== fgg (Fibrinogen gamma chain) in Salmo salar [A0A1S3RF10] ==

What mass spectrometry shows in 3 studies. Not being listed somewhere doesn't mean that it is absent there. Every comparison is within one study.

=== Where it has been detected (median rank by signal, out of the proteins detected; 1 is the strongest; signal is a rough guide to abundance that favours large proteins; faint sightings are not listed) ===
* blood plasma [#13 of 370 (1 study)]
* blood serum [#20 of 440 (1 study)]
* skin mucus [#410 of 860 (1 study)]